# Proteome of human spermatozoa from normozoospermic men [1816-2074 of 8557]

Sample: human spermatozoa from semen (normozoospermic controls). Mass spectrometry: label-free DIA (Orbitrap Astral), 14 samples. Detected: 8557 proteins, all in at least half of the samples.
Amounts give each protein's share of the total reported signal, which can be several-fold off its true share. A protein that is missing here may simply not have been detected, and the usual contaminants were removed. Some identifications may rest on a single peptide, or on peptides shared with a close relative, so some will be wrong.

1816. RPL10 (Large ribosomal subunit protein uL16) [P27635] | 81 ppm
1817. SCFD1 (Sec1 family domain-containing protein 1) [Q8WVM8] | 81 ppm
1818. MTHFD1 (C-1-tetrahydrofolate synthase, cytoplasmic) [P11586] | 81 ppm
1819. DUT (Deoxyuridine 5'-triphosphate nucleotidohydrolase, mitochondrial) [P33316] | 81 ppm
1820. LRRC37A3 (Leucine-rich repeat-containing protein 37A3) [O60309] | 81 ppm
1821. ARFIP1 (Arfaptin-1) [P53367] | 80 ppm
1822. CISD2 (CDGSH iron-sulfur domain-containing protein 2) [Q8N5K1] | 80 ppm
1823. CEP76 (Centrosomal protein of 76 kDa) [Q8TAP6] | 80 ppm
1824. DCTN4 (Dynactin subunit 4) [Q9UJW0] | 80 ppm
1825. IBA57 (Iron-sulfur cluster assembly factor IBA57, mitochondrial) [Q5T440] | 80 ppm
1826. PSMG1 (Proteasome assembly chaperone 1) [O95456] | 80 ppm
1827. CRYZ (Quinone oxidoreductase) [Q08257] | 80 ppm
1828. TTC38 (Tetratricopeptide repeat protein 38) [Q5R3I4] | 80 ppm
1829. TFG (Protein TFG) [Q92734] | 80 ppm
1830. FLOT2 (Flotillin-2) [Q14254] | 80 ppm
1831. HNRNPU (Heterogeneous nuclear ribonucleoprotein U) [Q00839] | 80 ppm
1832. MYO1F (Unconventional myosin-If) [O00160] | 80 ppm
1833. RPL8 (Large ribosomal subunit protein uL2) [P62917] | 80 ppm
1834. NEDD4L (E3 ubiquitin-protein ligase NEDD4-like) [Q96PU5] | 80 ppm
1835. NAPRT (Nicotinate phosphoribosyltransferase) [Q6XQN6] | 80 ppm
1836. ADAMTS1 (A disintegrin and metalloproteinase with thrombospondin motifs 1) [Q9UHI8] | 80 ppm
1837. DOLPP1 (Dolichyldiphosphatase 1) [Q86YN1] | 80 ppm
1838. ATP6AP1 (V-type proton ATPase subunit S1) [Q15904] | 80 ppm
1839. ELMOD2 (ELMO domain-containing protein 2) [Q8IZ81] | 80 ppm
1840. CPA5 (Carboxypeptidase A5) [Q8WXQ8] | 80 ppm
1841. ATP1B1 (Sodium/potassium-transporting ATPase subunit beta-1) [P05026] | 80 ppm
1842. CCDC146 (Coiled-coil domain-containing protein 146) [Q8IYE0] | 79 ppm
1843. TOMM7 (Mitochondrial import receptor subunit TOM7 homolog) [Q9P0U1] | 79 ppm
1844. ANKRD18A (Ankyrin repeat domain-containing protein 18A) [Q8IVF6] | 79 ppm
1845. IQCF5 (IQ domain-containing protein F5) [A8MTL0] | 79 ppm
1846. HNRNPA2B1 (Heterogeneous nuclear ribonucleoproteins A2/B1) [P22626] | 79 ppm
1847. FBP2 (Fructose-1,6-bisphosphatase isozyme 2) [O00757] | 79 ppm
1848. OSBP (Oxysterol-binding protein 1) [P22059] | 79 ppm
1849. CFAP96 (Cilia-and flagella-associated protein 96) [A7E2U8] | 79 ppm
1850. TALDO1 (Transaldolase) [P37837] | 79 ppm
1851. SLC44A5 (Choline transporter-like protein 5) [Q8NCS7] | 79 ppm
1852. SLC17A5 (Sialin) [Q9NRA2] | 79 ppm
1853. RPL21 (Large ribosomal subunit protein eL21) [P46778] | 79 ppm
1854. WFDC11 (Protein WFDC11) [Q8NEX6] | 78 ppm
1855. KIF5B (Kinesin-1 heavy chain) [P33176] | 78 ppm
1856. BLMH (Bleomycin hydrolase) [Q13867] | 78 ppm
1857. EHD3 (EH domain-containing protein 3) [Q9NZN3] | 78 ppm
1858. NEDD8 (Ubiquitin-like protein NEDD8) [Q15843] | 78 ppm
1859. GNPNAT1 (Glucosamine 6-phosphate N-acetyltransferase) [Q96EK6] | 78 ppm
1860. NUP37 (Nucleoporin Nup37) [Q8NFH4] | 78 ppm
1861. ARF5 (ADP-ribosylation factor 5) [P84085] | 78 ppm
1862. TTC27 (Tetratricopeptide repeat protein 27) [Q6P3X3] | 78 ppm
1863. TUT7 (Terminal uridylyltransferase 7) [Q5VYS8] | 78 ppm
1864. MAPK1 (Mitogen-activated protein kinase 1) [P28482] | 78 ppm
1865. BPNT2 (Golgi-resident adenosine 3',5'-bisphosphate 3'-phosphatase) [Q9NX62] | 78 ppm
1866. PHACTR4 (Phosphatase and actin regulator 4) [Q8IZ21] | 78 ppm, found in 12 of 14
1867. PLOD1 (Procollagen-lysine,2-oxoglutarate 5-dioxygenase 1) [Q02809] | 78 ppm
1868. UNC45A (Protein unc-45 homolog A) [Q9H3U1] | 78 ppm
1869. CYFIP1 (Cytoplasmic FMR1-interacting protein 1) [Q7L576] | 78 ppm
1870. MAMDC2 (MAM domain-containing protein 2) [Q7Z304] | 78 ppm
1871. DNAJA1 (DnaJ homolog subfamily A member 1) [P31689] | 78 ppm
1872. THSD4 (Thrombospondin type-1 domain-containing protein 4) [Q6ZMP0] | 78 ppm
1873. DOP1B (Protein DOP1B) [Q9Y3R5] | 78 ppm
1874. PPP4C (Serine/threonine-protein phosphatase 4 catalytic subunit) [P60510] | 78 ppm
1875. TBC1D17 (TBC1 domain family member 17) [Q9HA65] | 78 ppm
1876. TKTL2 (Transketolase-like protein 2) [Q9H0I9] | 78 ppm
1877. RIBC1 (RIB43A-like with coiled-coils protein 1) [Q8N443] | 77 ppm
1878. WNK1 (Serine/threonine-protein kinase WNK1) [Q9H4A3] | 77 ppm
1879. FUT8 (Alpha-(1,6)-fucosyltransferase) [Q9BYC5] | 77 ppm
1880. ELP1 (Elongator complex protein 1) [O95163] | 77 ppm
1881. CRYBG3 (Very large A-kinase anchor protein) [Q68DQ2] | 77 ppm
1882. SKIC8 (Superkiller complex protein 8) [Q9GZS3] | 77 ppm
1883. TK2 (Thymidine kinase 2, mitochondrial) [O00142] | 77 ppm
1884. HSPA13 (Heat shock 70 kDa protein 13) [P48723] | 77 ppm
1885. PRSS37 (Probable inactive serine protease 37) [A4D1T9] | 77 ppm
1886. ZSWIM2 (E3 ubiquitin-protein ligase ZSWIM2) [Q8NEG5] | 77 ppm, found in 13 of 14
1887. PTGS2 (Prostaglandin G/H synthase 2) [P35354] | 77 ppm
1888. STPG1 (O(6)-methylguanine-induced apoptosis 2) [Q5TH74] | 77 ppm
1889. CDC34 (Ubiquitin-conjugating enzyme E2 R1) [P49427] | 77 ppm
1890. AP3S2 (AP-3 complex subunit sigma-2) [P59780] | 77 ppm, found in 13 of 14
1891. NIPSNAP1 (Protein NipSnap homolog 1) [Q9BPW8] | 77 ppm
1892. MOCS2 (Molybdopterin synthase catalytic subunit) [O96007] | 77 ppm
1893. ALOX12 (Polyunsaturated fatty acid lipoxygenase ALOX12) [P18054] | 77 ppm
1894. PDP1 ([Pyruvate dehydrogenase [acetyl-transferring]]-phosphatase 1, mitochondrial) [Q9P0J1] | 76 ppm
1895. RPL32 (Large ribosomal subunit protein eL32) [P62910] | 76 ppm
1896. ALDH6A1 (Methylmalonate-semialdehyde/malonate-semialdehyde dehydrogenase [acylating], mitochondrial) [Q02252] | 76 ppm
1897. LMNTD2 (Lamin tail domain-containing protein 2) [Q8IXW0] | 76 ppm
1898. SLC26A3 (Chloride anion exchanger) [P40879] | 76 ppm
1899. RAP1GDS1 (Rap1 GTPase-GDP dissociation stimulator 1) [P52306] | 76 ppm
1900. TBC1D24 (TBC1 domain family member 24) [Q9ULP9] | 76 ppm
1901. LRRC47 (Leucine-rich repeat-containing protein 47) [Q8N1G4] | 76 ppm
1902. DNAJC5 (DnaJ homolog subfamily C member 5) [Q9H3Z4] | 76 ppm
1903. PHPT1 (14 kDa phosphohistidine phosphatase) [Q9NRX4] | 76 ppm
1904. COG5 (Conserved oligomeric Golgi complex subunit 5) [Q9UP83] | 76 ppm
1905. IFT70A (Intraflagellar transport protein 70A) [Q86WT1] | 76 ppm
1906. ATP6V1B1 (V-type proton ATPase subunit B, kidney isoform) [P15313] | 76 ppm
1907. NRP1 (Neuropilin-1) [O14786] | 76 ppm
1908. RAB5C (Ras-related protein Rab-5C) [P51148] | 75 ppm
1909. P0DOX5 (Immunoglobulin gamma-1 heavy chain) | 75 ppm
1910. SEL1L (Protein sel-1 homolog 1) [Q9UBV2] | 75 ppm
1911. SEH1L (Nucleoporin SEH1) [Q96EE3] | 75 ppm
1912. CHMP3 (Charged multivesicular body protein 3) [Q9Y3E7] | 75 ppm
1913. HERC3 (Probable E3 ubiquitin-protein ligase HERC3) [Q15034] | 75 ppm
1914. MMAB (Corrinoid adenosyltransferase MMAB) [Q96EY8] | 75 ppm
1915. POGLUT2 (Protein O-glucosyltransferase 2) [Q6UW63] | 75 ppm, found in 13 of 14
1916. DRG2 (Developmentally-regulated GTP-binding protein 2) [P55039] | 75 ppm
1917. BTBD10 (BTB/POZ domain-containing protein 10) [Q9BSF8] | 75 ppm, found in 12 of 14
1918. DTYMK (Thymidylate kinase) [P23919] | 75 ppm
1919. TXNDC12 (Thioredoxin domain-containing protein 12) [O95881] | 75 ppm
1920. SEPTIN6 (Septin-6) [Q14141] | 75 ppm
1921. NME1 (Nucleoside diphosphate kinase A) [P15531] | 75 ppm
1922. YARS2 (Tyrosine--tRNA ligase, mitochondrial) [Q9Y2Z4] | 75 ppm
1923. TMEM30A (Cell cycle control protein 50A) [Q9NV96] | 75 ppm
1924. FBXO6 (F-box only protein 6) [Q9NRD1] | 75 ppm
1925. CFAP61 (Cilia- and flagella-associated protein 61) [Q8NHU2] | 75 ppm
1926. SERINC3 (Serine incorporator 3) [Q13530] | 75 ppm
1927. CFAP263 (Cilia- and flagella-associated protein 263) [Q9H0I3] | 75 ppm
1928. DPP3 (Dipeptidyl peptidase 3) [Q9NY33] | 75 ppm
1929. CPT1A (Carnitine O-palmitoyltransferase 1, liver isoform) [P50416] | 75 ppm
1930. IMMP1L (Mitochondrial inner membrane protease subunit 1) [Q96LU5] | 74 ppm
1931. CLCN7 (H(+)/Cl(-) exchange transporter 7) [P51798] | 74 ppm
1932. TEX26 (Testis-expressed protein 26) [Q8N6G2] | 74 ppm
1933. FLII (Protein flightless-1 homolog) [Q13045] | 74 ppm
1934. VPS28 (Vacuolar protein sorting-associated protein 28 homolog) [Q9UK41] | 74 ppm
1935. CATSPERG (Cation channel sperm-associated auxiliary subunit gamma) [Q6ZRH7] | 74 ppm
1936. PDLIM5 (PDZ and LIM domain protein 5) [Q96HC4] | 74 ppm
1937. ETHE1 (Persulfide dioxygenase ETHE1, mitochondrial) [O95571] | 74 ppm
1938. LACTB (Serine beta-lactamase-like protein LACTB, mitochondrial) [P83111] | 74 ppm
1939. ELP3 (Elongator complex protein 3) [Q9H9T3] | 74 ppm
1940. NADK2 (NAD kinase 2, mitochondrial) [Q4G0N4] | 74 ppm
1941. DRC3 (Dynein regulatory complex subunit 3) [Q9H069] | 74 ppm
1942. HERC4 (Probable E3 ubiquitin-protein ligase HERC4) [Q5GLZ8] | 74 ppm
1943. CHCHD3 (MICOS complex subunit MIC19) [Q9NX63] | 74 ppm
1944. DKKL1 (Dickkopf-like protein 1) [Q9UK85] | 74 ppm
1945. CETN1 (Centrin-1) [Q12798] | 74 ppm
1946. HSD17B8 ((3R)-3-hydroxyacyl-CoA dehydrogenase) [Q92506] | 74 ppm
1947. SLC27A4 (Long-chain fatty acid transport protein 4) [Q6P1M0] | 74 ppm
1948. CFAP157 (Cilia- and flagella-associated protein 157) [Q5JU67] | 74 ppm
1949. CPNE1 (Copine-1) [Q99829] | 74 ppm
1950. TEX47 (Testis-expressed protein 47) [Q8TBZ9] | 74 ppm
1951. ACAD11 (Acyl-CoA dehydrogenase family member 11) [Q709F0] | 73 ppm
1952. LGALS1 (Galectin-1) [P09382] | 73 ppm
1953. PKN2 (Serine/threonine-protein kinase N2) [Q16513] | 73 ppm
1954. KNSTRN (Small kinetochore-associated protein) [Q9Y448] | 73 ppm
1955. RPS4Y1 (Small ribosomal subunit protein eS4, Y isoform 1) [P22090] | 73 ppm
1956. SNAP23 (Synaptosomal-associated protein 23) [O00161] | 73 ppm
1957. CHRDL2 (Chordin-like protein 2) [Q6WN34] | 73 ppm
1958. TMUB1 (Transmembrane and ubiquitin-like domain-containing protein 1) [Q9BVT8] | 73 ppm
1959. ALDH3A2 (Aldehyde dehydrogenase family 3 member A2) [P51648] | 73 ppm
1960. AOC1 (Diamine oxidase [copper-containing]) [P19801] | 73 ppm
1961. NUDT10 (Diphosphoinositol polyphosphate phosphohydrolase 3-alpha) [Q8NFP7] | 73 ppm
1962. TMEM109 (Voltage-gated monoatomic cation channel TMEM109) [Q9BVC6] | 73 ppm
1963. HDLBP (Vigilin) [Q00341] | 73 ppm
1964. SPATA3 (Spermatogenesis-associated protein 3) [Q8NHX4] | 73 ppm
1965. PHKG2 (Phosphorylase b kinase gamma catalytic chain, liver/testis isoform) [P15735] | 73 ppm
1966. AK2 (Adenylate kinase 2, mitochondrial) [P54819] | 73 ppm
1967. CAMK4 (Calcium/calmodulin-dependent protein kinase type IV) [Q16566] | 73 ppm
1968. SERPINB8 (Serpin B8) [P50452] | 73 ppm
1969. SPR (Sepiapterin reductase) [P35270] | 73 ppm
1970. ORMDL1 (ORM1-like protein 1) [Q9P0S3] | 73 ppm
1971. GSDMD (Gasdermin-D) [P57764] | 72 ppm
1972. AGPAT5 (1-acyl-sn-glycerol-3-phosphate acyltransferase epsilon) [Q9NUQ2] | 72 ppm
1973. MAGEA4 (Melanoma-associated antigen 4) [P43358] | 72 ppm
1974. TRAPPC13 (Trafficking protein particle complex subunit 13) [A5PLN9] | 72 ppm
1975. GSTT1 (Glutathione S-transferase theta-1) [P30711] | 72 ppm, found in 13 of 14
1976. TOM1L2 (TOM1-like protein 2) [Q6ZVM7] | 72 ppm
1977. PRSS12 (Neurotrypsin) [P56730] | 72 ppm
1978. PROCA1 (Protein PROCA1) [Q8NCQ7] | 72 ppm
1979. SEC62 (Translocation protein SEC62) [Q99442] | 72 ppm
1980. SAXO4 (Stabilizer of axonemal microtubules 4) [Q7Z5V6] | 72 ppm
1981. PGM1 (Phosphoglucomutase-1) [P36871] | 72 ppm
1982. IPO13 (Importin-13) [O94829] | 72 ppm
1983. RPL35 (Large ribosomal subunit protein uL29) [P42766] | 72 ppm
1984. NPM1 (Nucleophosmin) [P06748] | 72 ppm
1985. GNS (N-acetylglucosamine-6-sulfatase) [P15586] | 72 ppm
1986. SELENOP (Selenoprotein P) [P49908] | 72 ppm
1987. CFAP276 (Cilia- and flagella-associated protein 276) [Q5T5A4] | 72 ppm
1988. CCDC200 (Coiled-coil domain-containing protein 200) [A0A1B0GVQ3] | 72 ppm
1989. NHERF1 (Na(+)/H(+) exchange regulatory cofactor NHE-RF1) [O14745] | 71 ppm
1990. FXR2 (RNA-binding protein FXR2) [P51116] | 71 ppm
1991. SAMD15 (Sterile alpha motif domain-containing protein 15) [Q9P1V8] | 71 ppm
1992. CHORDC1 (Cysteine and histidine-rich domain-containing protein 1) [Q9UHD1] | 71 ppm
1993. ASNS (Asparagine synthetase [glutamine-hydrolyzing]) [P08243] | 71 ppm
1994. SKIC2 (Superkiller complex protein 2) [Q15477] | 71 ppm
1995. SPOCK1 (Testican-1) [Q08629] | 71 ppm
1996. LPCAT2 (Lysophosphatidylcholine acyltransferase 2) [Q7L5N7] | 71 ppm
1997. SCARB2 (Lysosome membrane protein 2) [Q14108] | 71 ppm
1998. PRAF2 (PRA1 family protein 2) [O60831] | 71 ppm
1999. ERI3 (ERI1 exoribonuclease 3) [O43414] | 71 ppm
2000. ROCK2 (Rho-associated protein kinase 2) [O75116] | 71 ppm
2001. RALA (Ras-related protein Ral-A) [P11233] | 71 ppm
2002. BRDT (Bromodomain testis-specific protein) [Q58F21] | 71 ppm
2003. LRBA (Lipopolysaccharide-responsive and beige-like anchor protein) [P50851] | 71 ppm
2004. XKR3 (XK-related protein 3) [Q5GH77] | 71 ppm
2005. CFAP299 (Cilia- and flagella-associated protein 299) [Q6V702] | 71 ppm
2006. CAPG (Macrophage-capping protein) [P40121] | 71 ppm
2007. LRRC75A (Leucine-rich repeat-containing protein 75A) [Q8NAA5] | 71 ppm
2008. ADK (Adenosine kinase) [P55263] | 71 ppm
2009. LRP2BP (LRP2-binding protein) [Q9P2M1] | 71 ppm
2010. DGKA (Diacylglycerol kinase alpha) [P23743] | 70 ppm
2011. GYS1 (Glycogen [starch] synthase, muscle) [P13807] | 70 ppm
2012. UMPS (Uridine 5'-monophosphate synthase) [P11172] | 70 ppm
2013. SLC25A14 (Brain mitochondrial carrier protein 1) [O95258] | 70 ppm
2014. AIP (AH receptor-interacting protein) [O00170] | 70 ppm
2015. MOB1B (MOB kinase activator 1B) [Q7L9L4] | 70 ppm
2016. ABCF3 (ATP-binding cassette sub-family F member 3) [Q9NUQ8] | 70 ppm
2017. MAT2B (Methionine adenosyltransferase 2 subunit beta) [Q9NZL9] | 70 ppm
2018. PPP2R5D (Serine/threonine-protein phosphatase 2A 56 kDa regulatory subunit delta isoform) [Q14738] | 70 ppm
2019. LRRC74A (Leucine-rich repeat-containing protein 74A) [Q0VAA2] | 70 ppm
2020. OLA1 (Obg-like ATPase 1) [Q9NTK5] | 70 ppm
2021. LMNA (Prelamin-A/C) [P02545] | 70 ppm
2022. STARD10 (START domain-containing protein 10) [Q9Y365] | 70 ppm
2023. ADCK5 (Uncharacterized aarF domain-containing protein kinase 5) [Q3MIX3] | 70 ppm
2024. CERK (Ceramide kinase) [Q8TCT0] | 70 ppm
2025. CD63 (CD63 antigen) [P08962] | 70 ppm
2026. SPATA4 (Spermatogenesis-associated protein 4) [Q8NEY3] | 70 ppm
2027. RABL2A (Rab-like protein 2A) [Q9UBK7] | 70 ppm
2028. IMPDH2 (Inosine-5'-monophosphate dehydrogenase 2) [P12268] | 70 ppm
2029. SCPEP1 (Retinoid-inducible serine carboxypeptidase) [Q9HB40] | 70 ppm
2030. PRSS58 (Serine protease 58) [Q8IYP2] | 70 ppm
2031. IFT56 (Intraflagellar transport protein 56) [A0AVF1] | 70 ppm
2032. C8orf74 (Uncharacterized protein C8orf74) [Q6P047] | 70 ppm
2033. STRAP (Serine-threonine kinase receptor-associated protein) [Q9Y3F4] | 70 ppm
2034. FNTA (Protein farnesyltransferase/geranylgeranyltransferase type-1 subunit alpha) [P49354] | 69 ppm
2035. PREB (Guanine nucleotide-exchange factor SEC12) [Q9HCU5] | 69 ppm
2036. ZNF585B (Zinc finger protein 585B) [Q52M93] | 69 ppm, found in 12 of 14
2037. NDUFAF3 (NADH dehydrogenase [ubiquinone] 1 alpha subcomplex assembly factor 3) [Q9BU61] | 69 ppm
2038. RPS27 (Small ribosomal subunit protein eS27) [P42677] | 69 ppm
2039. PMPCB (Mitochondrial-processing peptidase subunit beta) [O75439] | 69 ppm
2040. DDAH2 (Putative hydrolase DDAH2) [O95865] | 69 ppm
2041. LRRC72 (Leucine-rich repeat-containing protein 72) [A6NJI9] | 69 ppm
2042. SLC9B1 (Sodium/hydrogen exchanger 9B1) [Q4ZJI4] | 69 ppm
2043. RAB13 (Ras-related protein Rab-13) [P51153] | 69 ppm
2044. COX6A1 (Cytochrome c oxidase subunit 6A1, mitochondrial) [P12074] | 69 ppm
2045. PPP5C (Serine/threonine-protein phosphatase 5) [P53041] | 69 ppm
2046. CAPS (Calcyphosin) [Q13938] | 69 ppm
2047. IQCF1 (IQ domain-containing protein F1) [Q8N6M8] | 69 ppm
2048. RANGRF (Ran guanine nucleotide release factor) [Q9HD47] | 69 ppm
2049. EPS8L2 (Epidermal growth factor receptor kinase substrate 8-like protein 2) [Q9H6S3] | 69 ppm
2050. NSFL1C (NSFL1 cofactor p47) [Q9UNZ2] | 68 ppm
2051. TJP2 (Tight junction protein 2) [Q9UDY2] | 68 ppm
2052. HNMT (Histamine N-methyltransferase) [P50135] | 68 ppm
2053. ALAD (Delta-aminolevulinic acid dehydratase) [P13716] | 68 ppm
2054. MUC5B (Mucin-5B) [Q9HC84] | 68 ppm
2055. RAE1 (mRNA export factor RAE1) [P78406] | 68 ppm
2056. GOLM2 (Protein GOLM2) [Q6P4E1] | 68 ppm
2057. SORT1 (Sortilin) [Q99523] | 68 ppm
2058. SLC6A16 (Orphan sodium- and chloride-dependent neurotransmitter transporter NTT5) [Q9GZN6] | 68 ppm
2059. SNX2 (Sorting nexin-2) [O60749] | 68 ppm
2060. RASSF2 (Ras association domain-containing protein 2) [P50749] | 68 ppm
2061. SPEM2 (Uncharacterized protein SPEM2) [Q0P670] | 68 ppm
2062. TIMM9 (Mitochondrial import inner membrane translocase subunit Tim9) [Q9Y5J7] | 68 ppm
2063. NAXE (NAD(P)H-hydrate epimerase) [Q8NCW5] | 68 ppm
2064. CARMIL1 (F-actin-uncapping protein LRRC16A) [Q5VZK9] | 68 ppm
2065. NT5DC1 (5'-nucleotidase domain-containing protein 1) [Q5TFE4] | 68 ppm
2066. LBR (Delta(14)-sterol reductase LBR) [Q14739] | 68 ppm
2067. RMC1 (Regulator of MON1-CCZ1 complex) [Q96DM3] | 68 ppm
2068. ALG9 (Alpha-1,2-mannosyltransferase ALG9) [Q9H6U8] | 67 ppm
2069. NDUFAF4 (NADH dehydrogenase [ubiquinone] 1 alpha subcomplex assembly factor 4) [Q9P032] | 67 ppm
2070. RPL10A (Large ribosomal subunit protein uL1) [P62906] | 67 ppm
2071. OPA3 (Optic atrophy 3 protein) [Q9H6K4] | 67 ppm
2072. NSDHL (Sterol-4-alpha-carboxylate 3-dehydrogenase, decarboxylating) [Q15738] | 67 ppm
2073. SLC26A2 (Sulfate transporter) [P50443] | 67 ppm
2074. NUP43 (Nucleoporin Nup43) [Q8NFH3] | 67 ppm